## hmoB, Heme-degrading monooxygenase HmoB, Bacillus subtilis

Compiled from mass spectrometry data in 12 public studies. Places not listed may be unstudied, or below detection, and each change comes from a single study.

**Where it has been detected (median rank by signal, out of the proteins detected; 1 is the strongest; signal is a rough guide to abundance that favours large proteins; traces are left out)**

- spores and germinating cells	no. 240 of 1500 (1 study)
- pellicle biofilm	no. 610 of 2500 (1 study)
- cultured cells	no. 760 of 1700 (8 studies, middle half 670 to 940)
- spores	no. 760 of 1500 (2 studies, 370 to 1100)

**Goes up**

- Bacillus subtilis PY79 wild-type cells | 3% ethanol (60 min) vs untreated | 6.3-fold (n=3)
- Bacillus subtilis PY79 cells with clean deletion of rsbRA-rsbS and all other stressosome components | 3% ethanol (60 min) vs untreated, in stressosome deletion strain | 8.4-fold (n=3)
- Bacillus subtilis PY79 cells with stop codons in rsbRA and rsbS and deletion of other stressosome components | 3% ethanol (60 min) vs untreated, in rsbRA/rsbS stop-codon strain | 7.4-fold (n=3)
- Bacillus subtilis cultures grown in LB medium at 37 °C | 30 min at 54 °C vs before heat shock, wild type | 3.8-fold (n=3)
- Bacillus subtilis cultures grown in LB medium at 37 °C | 60 min at 54 °C vs before heat shock, wild type | 5.2-fold (n=3)
- Bacillus subtilis cultures grown in LB medium at 37 °C | 15 min at 54 °C vs before heat shock, ymcA deletion | 3.2-fold (n=3)
- Bacillus subtilis cultures grown in LB medium at 37 °C | 30 min at 54 °C vs before heat shock, ymcA deletion | 4.7-fold (n=3)
- Bacillus subtilis cultures grown in LB medium at 37 °C | 60 min at 54 °C vs before heat shock, ymcA deletion | 6.6-fold (n=3)
- Bacillus subtilis 168 cells grown in LB | transition phase vs late exponential phase, wild type | 2.5-fold (n=4)
- Bacillus subtilis 168 cells grown in LB | transition phase vs late exponential phase, ymcA deletion | 1.7-fold (n=4)
- Bacillus subtilis 168 cells grown in LB | transition phase vs late exponential phase, (p)ppGpp0 mutant | 1.8-fold (n=4)

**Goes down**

- Bacillus subtilis 168 cells grown in LB | ymcA deletion vs (p)ppGpp0 parent, late exponential phase | 1.5-fold (n=4)